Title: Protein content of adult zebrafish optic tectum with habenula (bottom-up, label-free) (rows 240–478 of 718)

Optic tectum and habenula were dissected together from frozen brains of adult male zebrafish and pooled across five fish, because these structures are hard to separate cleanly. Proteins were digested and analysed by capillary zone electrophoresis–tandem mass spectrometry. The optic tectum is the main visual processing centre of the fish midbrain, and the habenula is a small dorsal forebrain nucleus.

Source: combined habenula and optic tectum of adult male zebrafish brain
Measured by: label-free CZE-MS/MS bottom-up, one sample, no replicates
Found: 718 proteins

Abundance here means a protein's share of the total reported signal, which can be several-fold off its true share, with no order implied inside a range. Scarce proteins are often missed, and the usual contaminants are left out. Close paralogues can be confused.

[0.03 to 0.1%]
Acetyl-CoA acetyltransferase, mitochondrial (acat1) [Q6AZA0]; ATP-citrate synthase (aclya) [Q6DG67]; Alpha-adducin isoform X8 (add1) [A0A8M2B7V9]; Adenylate kinase isoenzyme 1 (ak1) [Q68EH2]; Aldehyde dehydrogenase 2 (aldh2.1) [Q7SXU3]; Delta-1-pyrroline-5-carboxylate dehydrogenase, mitochondrial (aldh4a1) [Q7SY23]; Aldehyde dehydrogenase 5 family, member A1 (succinate-semialdehyde dehydrogenase) (aldh5a1) [F1QE89]; 4-trimethylaminobutyraldehyde dehydrogenase A (aldh9a1a) [Q7ZVB2]; Acidic leucine-rich nuclear phosphoprotein 32 family member E (anp32e) [Q6NUW5]; Annexin (anxa13) [Q6PHG3]; Annexin (anxa13l) [A0A8M9QEV5]; AP-2 complex subunit mu-B (ap2m1b/ap2m1a) [Q7ZW98]; Apolipoprotein A-Ia (apoa1a) [O42363]; Arhgap1 protein (arhgap1) [Q568D8]; Calcium-transporting ATPase (atp2b1a) [A0A8M9QB28]; Calcium-transporting ATPase (atp2b2) [B2CZB8]; ATP synthase subunit gamma (atp5f1c) [A0A8M1P9B7]; ATP synthase F1 subunit delta (atp5f1d) [Q6P1J5]; ATPase inhibitor A, mitochondrial (atp5if1a) [A3KNL5].
ATP synthase subunit (atp5l) [Q6P6E0]; ATP synthase membrane subunit K, mitochondrial (atp5md) [H0WES8]; ATP synthase subunit e, mitochondrial (atp5mea) [A7YY99]; ATP synthase subunit e, mitochondrial (atp5meb) [Q08C42]; ATP synthase subunit b (atp5pb) [Q5XJJ3]; V-type proton ATPase subunit a (atp6v0a1b) [Q502H9]; H(+)-transporting two-sector ATPase (atp6v1ab) [E7FCD8]; Vacuolar proton pump subunit B (atp6v1ba) [Q8QHA7]; Branched-chain-amino-acid aminotransferase (bcat2) [E9QFU8]; Complement component 1 Q subcomponent-binding protein, mitochondrial (c1qbp) [F1R3F7]; Voltage-dependent calcium channel subunit alpha-2/delta-2 isoform X3 (cacna2d2a) [A0A8M3ATR3]; Calretinin (calb2a) [Q6PC44]; calcium/calmodulin-dependent protein kinase (camk2a) [Q32PV2]; calcium/calmodulin-dependent protein kinase (camk2g1) [A0A8M2B2F7]; calcium/calmodulin-dependent protein kinase (camk2g2) [A0A8M3BEQ1]; F-actin-capping protein subunit alpha (capza1b) [Q6ZM50]; F-actin-capping protein subunit beta (capzb) [Q7SXP1]; Tetraspanin (cd81a) [Q6PFU1]; Cell division control protein 42 homolog (cdc42) [Q52WY2].
CDGSH iron sulfur domain 1 (cisd1) [Q6PGY7]; Claudin (cldnk) [Q6DBT9]; Clathrin heavy chain (cltca) [F1R966]; UMP-CMP kinase (cmpk) [Q7ZWE9]; CB1 cannabinoid receptor-interacting protein 1 (cnrip1a) [Q6DBX3]; Coronin (coro1cb) [E9QI46]; Cytochrome c oxidase subunit 7A2-like, mitochondrial (cox7a2l) [Q7SXI1]; Ceruloplasmin (cp) [Q7ZU12]; Cellular retinoic acid-binding protein (crabp1a) [Q7T0F4]; Dihydropyrimidinase-related protein 1 isoform X1 (crmp1) [A0A8M2B701]; Cystatin 14a, tandem duplicate 2 (cst14a.2) [A7MCL7]; Cytochrome c-1 (cyc1) [Q3B7R0]; ADP-ribosylation factor (DKEY-238C7.11) [Q6P5M5]; Dihydrolipoyl dehydrogenase (dldh) [Q803L1]; dynamin GTPase (dnm1a) [A0A8M2BG30]; Collapsin response mediator protein 5.2 (dpysl5b) [Q52PJ8]; Cytoplasmic dynein 1 heavy chain 1 (dync1h1) [Q2LEK1]; Elongation factor 1-alpha (eef1a) [Q92005]; Elongation factor 1-alpha (eef1a1b) [Q568F0].
Elongation factor 2 (eef2l2) [A0A8N7UVM4]; Eukaryotic translation initiation factor 5A-1 (eif5a) [Q6NX89]; Fatty acid-binding protein 3, muscle and heart (fabp3) [Q8UVG7]; Fetuin B (fetub) [E7FE90]; Fumarate hydratase, mitochondrial (fh) [Q7SX99]; Fascin (fscn1a) [Q08C47]; Fascin (fscn1b) [A0A0A0MPL5]; Glutamate decarboxylase 2 (gad2) [F1R9E8]; Glutamine amidotransferase-like class 1 domain-containing protein 3, mitochondrial (gatd3) [F1QCN0]; gamma-glutamylcyclotransferase (ggctb) [A0A8M9PD19]; GLI pathogenesis-related 2,-like (glipr2l) [Q5XJ73]; glutaminase (glsa) [A0A8M2B8I6]; Glutamine synthetase (glulb) [Q7ZVF2]; Glia maturation factor (gmfb) [Q7ZUD3]; Guanine nucleotide binding protein (G protein), alpha inhibiting activity polypeptide 2 (gnai2b) [Q7ZWI5]; Gnb2 protein (gnb2) [Q5BJ11]; Guanine nucleotide-binding protein (G protein), beta polypeptide 4b (gnb4b) [A0A2R8RKX9]; Glycoprotein M6Bb (gpm6bb) [Q5CZM4]; G protein-coupled receptor 37-like 1b (gpr37l1b) [F1R116].
glutathione transferase (gstm) [Q6PFJ6]; Hydroxyacyl-Coenzyme A dehydrogenase/3-ketoacyl-Coenzyme A thiolase/enoyl-Coenzyme A hydratase (Trifunctional protein), beta subunit (hadhb) [Q7ZTH6]; Hemoglobin, alpha adult 2 (hbaa2) [Q6ZM13]; High mobility group box 1b (hmgb1b) [X1WFI9]; High mobility group protein B2 (hmgb2a) [Q32PT3]; High mobility group nucleosome-binding domain-containing protein 3 isoform 4 (hmgn3) [A7YYD1]; High mobility group nucleosomal-binding domain 7 (hmgn7) [A1A5Y7]; Heterogeneous nuclear ribonucleoprotein A1 (hnrnpa1a) [Q7SXQ3]; Heat shock protein 90, alpha (cytosolic), class A member 1, tandem duplicate 2 (hsp90aa1.2) [Q5RG12]; Heat shock 70 kDa protein 4L (hspa4l) [X1WBR5]; Stress-70 protein, mitochondrial (hspa9) [Q5XJ12]; Alpha-internexin (inaa) [A2ATX5]; IQ domain-containing protein E (iqce) [A0A0R4IP00]; Keratin, type II cytoskeletal 8 (krt8) [Q6NWF6]; LIM and SH3 domain protein 1 (lasp1) [Q6NYJ1]; Lamin-B1 (lmnb1) [Q803N8]; Lamin-B2 (lmnb2) [B3DFN3]; ATP-sensitive inward rectifier potassium channel 10 (LOC100329607) [A0A0G2KM96]; Leucine-rich repeat-containing protein DDB_G0290503 (LOC110437856) [A0A8M1QRA8].
Synaptotagmin (LOC559637) [A0A8N7UVS4]; Myc box-dependent-interacting protein 1-like isoform X4 (LOC563561) [A0A8M3AVS4]; palmitoyl-protein hydrolase (lypla2) [Q6PBW8]; Myelin-associated glycoprotein (mag) [F1QSA4]; Microtubule-associated protein 1A isoform X2 (map1aa) [A0A140LH51]; Microtubule-associated protein (map2) [A0A8M3B5U1]; Microtubule-associated protein (map4l) [A0A0R4J7C3]; Microtubule-associated protein RP/EB family member 3 (mapre3b) [Q6GMJ3]; Microtubule-associated protein (maptb) [A0A8M9PDF7]; MARCKS-related protein 1-A (marcksl1a) [Q6PD99]; MICOS complex subunit MIC10 (micos10) [Q0P405]; Myosin light chain alkali, smooth-muscle isoform (MLC3SM) [Q6TNS5]; Mitochondrial carrier homolog 2 isoform X1 (mtch2) [A0A8M9Q165]; Protein NDRG4 isoform X3 (ndrg4) [A0A8M2BA87]; NADH dehydrogenase [ubiquinone] 1 alpha subcomplex subunit 13 (ndufa13) [Q6PC49]; Cytochrome c oxidase subunit NDUFA4 (ndufa4) [Q6PBH5]; NADH dehydrogenase [ubiquinone] 1 beta subcomplex subunit 6 (ndufb6) [Q6PBJ6]; NADH-ubiquinone oxidoreductase 75 kDa subunit, mitochondrial (ndufs1) [Q5RKM2]; NADH dehydrogenase [ubiquinone] iron-sulfur protein 6, mitochondrial (ndufs6) [Q66I52].
NADH dehydrogenase [ubiquinone] iron-sulfur protein 8, mitochondrial (ndufs8a) [Q6P0T0]; NADH dehydrogenase [ubiquinone] flavoprotein 1, mitochondrial (ndufv1) [Q6AZA2]; N-terminal EF-hand calcium-binding protein 2 (necab2) [A3KQL1]; Protein NipSnap homolog 2 (nipsnap2) [Q9PU58]; Nucleoside diphosphate kinase (nme2b.2) [Q7SXL4]; Aminopeptidase (npepps) [A0A8M1NSE3]; oxoglutarate dehydrogenase (succinyl-transferring) (ogdha) [F1Q5B8]; Succinyl-CoA:3-ketoacid-coenzyme A transferase (oxct1a) [Q6AZB2]; Isotocin (oxt) [Q8UUT8]; Paralemmin-1 (palm1b) [Q6PGZ2]; Proprotein convertase subtilisin/kexin type 1 inhibitor, like precursor (pcsk1nl) [F1QCH5]; Pyruvate carboxylase (pcxa) [A0A0R4IFJ4]; Phosphatidylethanolamine binding protein (pebp1) [Q6NYS4]; ATP-dependent 6-phosphofructokinase (pfklb) [A0A0R4ID68]; ATP-dependent 6-phosphofructokinase (pfkpa) [A0A2R8RK99]; Profilin (pfn2a) [Q7ZVJ0]; Peptidyl-prolyl cis-trans isomerase (pin1) [Q6PBX1]; Phosphatidylinositol 5-phosphate 4-kinase type-2 alpha isoform X2 (pip4k2ab) [B0UXW0]; inorganic diphosphatase (ppa1b) [Q568N9].
Serine/threonine-protein phosphatase (ppp2cb) [Q803G3]; Protein phosphatase 2, regulatory subunit A, beta a (ppp2r1ba) [A5PMV7]; Prdx3 protein (prdx3) [Q5BJB9]; Peroxiredoxin-6 (prdx6) [Q6PBK9]; Proteasome subunit alpha type (psma5) [Q6TGV6]; Transcriptional regulator protein Pur-beta (purb) [Q6PHK6]; Parvalbumin-7 (pvalb7) [Q804W2]; RAB10, member RAS oncogene family (rab10) [Q6DGV5]; Ras-related protein Rab-1B (rab1ba) [Q7ZUV5]; RAB2A, member RAS oncogene family (rab2a) [Q803J3]; Ras-related protein Rab-3 (rab3ab) [Q5RGB5]; RAB5C, member RAS oncogene family (rab5c) [Q7ZVP2]; Rac family small GTPase 3a (rac3a) [Q6DGB7]; Ras-related protein Rap-1b (rap1b) [Q6TEN1]; Rap1 GTPase-GDP dissociation stimulator 1 (rap1gds1) [A0A8M9Q945]; 60S acidic ribosomal protein P1 (rplp1) [Q6P5K5]; Small ribosomal subunit protein uS2 (rpsa) [Q803F6]; Reticulon (rtn1a) [Q4G5V7]; Serine--tRNA ligase, cytoplasmic (sars1) [Q6DRC0].
Succinate dehydrogenase [ubiquinone] flavoprotein subunit, mitochondrial (sdha) [Q7ZVF3]; Neuronal-specific septin-3 (septin3) [A2BGU8]; Septin (septin6) [A0A8M2BL09]; Septin (septin7b) [F8W5J3]; SH3 domain binding glutamic acid-rich protein like 3 (sh3bgrl3) [Q7ZUC9]; Myb-like protein X (si:ch211-137a8.4) [X1WH50]; Glutamate receptor (si:dkey-183j2.10) [A0A8M1QHZ3]; Si:dkey-238o13.4 (si:dkey-238o13.4) [A5WVN8]; Solute carrier family 12 member 5 isoform X3 (slc12a5a) [A0A8M3BAN8]; Potassium/chloride cotransporter kcc2 (slc12a5b) [M1EVR1]; Vesicular glutamate transporter 2.2 (slc17a6a) [Q5W8I7]; Calcium-binding mitochondrial carrier protein Aralar1 (slc25a12) [Q6PFM3]; Transporter (slc6a1a) [F1QUY7]; Sarcolemma associated protein b isoform X1 (slmapb) [A0A8M2B8Z6]; Synaptosomal-associated protein 25-B (snap25b) [Q6PC54]; Clathrin coat assembly protein AP180 isoform X5 (snap91a) [A0A8N7T6A8]; Beta-synuclein (sncb) [Q7SX92]; Spectrin beta chain (sptbn2) [F1QXB0]; Serine and arginine-rich-splicing factor 3b (srsf3b) [A5WWG4].
Succinate--CoA ligase (sucla2) [Q6PBI0]; Succinate--CoA ligase (suclg1) [Q66I58]; Synapsin IIb (syn2b) [A0A0R4IJU5]; Synaptophysin b (sypb) [B0S6H6]; Synaptotagmin (syt1a) [Q5TZ27]; Synaptotagmin (syt2a) [A0A8M2BLD2]; Tkt protein (tktb) [Q6PHI8]; Thymosin beta (tmsb1) [A0A097]; Tubulin alpha chain (tuba8l3) [Q6DC49]; Tubulin alpha chain (tuba8l4) [Q7ZVI6]; Tubulin beta chain (tubb5) [Q6NW90]; Thioredoxin domain-containing protein 17 (txndc17) [Q6DBT3]; Ubiquitin-like modifier-activating enzyme 1 (uba1) [Q6P9P3]; Ube2n protein (ube2na) [Q803J2]; Complex III subunit 9 (uqcr10) [A0A0G2L2Q2]; Ubiquinol-cytochrome c reductase core protein 2a (uqcrc2a) [F1QJE0]; Cytochrome b-c1 complex subunit 2, mitochondrial (uqcrc2b) [Q6IQ59]; Cytochrome b-c1 complex subunit Rieske, mitochondrial (uqcrfs1) [A7MCR1]; Cytochrome b-c1 complex subunit 8 (uqcrq) [F1QEJ5].
Transitional endoplasmic reticulum ATPase (vcp) [Q7ZU99]; Visinin-like 1b (vsnl1b) [Q5TZ35]; WD repeat domain 1 (wdr1) [Q7ZVQ3]; Protein Wnt-10a (wnt10a) [P43446]; 14-3-3 protein theta (ywhaqa) [Q7ZUM0]; Voltage-dependent anion-selective channel protein 2-like (zgc:56235) [Q7ZV39]; Mitochondrial 2-oxoglutarate/malate carrier protein (zgc:86898) [Q6IQ89]; Zwilling (zwi) [B9UZF4].

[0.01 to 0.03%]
Alanine--tRNA ligase (aars1) [Q1LVL2]; Medium-chain specific acyl-CoA dehydrogenase, mitochondrial (acadm) [A2CG95]; Adenosylhomocysteinase (ahcyl1) [A5PMG3]; Aldehyde dehydrogenase 6 family, member A1 (aldh6a1) [Q6DHT4]; AP complex subunit sigma (ap2s1) [Q6PEJ2]; Arhgdia protein (arhgdia) [Q802W6]; Calcium-dependent secretion activator 1 isoform X4 (cadpsb) [A0A8M2BDG8]; carbonyl reductase (NADPH) (cbr1) [Q7SYD0]; CCHC-type zinc finger, nucleic acid-binding protein b (cnbpb) [E7FCQ0]; Chondroitin sulfate proteoglycan 5 (Neuroglycan C) precursor (cspg5b) [A0A0R4INR6]; Glutamate decarboxylase 1 isoform X2 (gad1b) [A0A2R8QPB1]; enoyl-CoA hydratase (hadhab) [A3KMH5]; High mobility group AT-hook 1a (hmga1a) [Q6NV11]; Isocitrate dehydrogenase (idh3a) [Q6NV33].
MICOS complex subunit MIC60 (immt) [A0A8M2B3A8]; Isovaleryl-CoA dehydrogenase, mitochondrial (ivd) [Q7ZTH9]; Core histone macro-H2A (macroh2a2) [Q4V914]; Metallothionein-B-like (mtbl) [A0A0R4IE87]; Gamma-soluble NSF attachment protein (napgb) [Q6DGJ7]; F-box only protein 50 (nccrp1) [Q568V3]; Nucleolin (ncl) [B8JLQ3]; NADH dehydrogenase [ubiquinone] 1 alpha subcomplex subunit 10, mitochondrial (ndufa10) [Q6PBM0]; NADH dehydrogenase [ubiquinone] 1 alpha subcomplex subunit 2 (ndufa2) [Q4VBI5]; Protein disulfide-isomerase (p4hb) [A0A0R4IPV5]; Pyridoxal kinase (pdxka) [B0S7H1]; Phosphoglycerate mutase (pgam1a) [Q7SZR4]; Plectin isoform X1 (pleca) [A0A2R8RIJ1]; Ras-related protein Rab-14 (rab14) [Q7ZVX4].
60S ribosomal protein L4 (rpl4) [Q7ZW95]; Large ribosomal subunit protein P2 (rplp2) [Q6PBJ9]; Small ribosomal subunit protein uS13 (rps18) [Q8JGS9]; Protein SET isoform X1 (setb) [A0A8M2B801]; Vesicular glutamate transporter 2.1 (slc17a6b) [Q5W8I8]; Anion exchange protein (slc4a4a) [A0A2R8QD45]; Transporter (slc6a11b) [A0A8M6Z396]; Gamma-synuclein (sncga) [Q568R9]; Superoxide dismutase (sod2) [Q6P980]; Serine/arginine-rich splicing factor 1A (srsf1a) [Q7SXP4]; Thymopoietin b (tmpob) [Q503J3]; Tropomyosin alpha-1 chain isoform X9 (tpm1) [A0A8M3AZU4]; Vesicle-associated membrane protein-associated protein B/C isoform X1 (vapb) [Q6P2B0].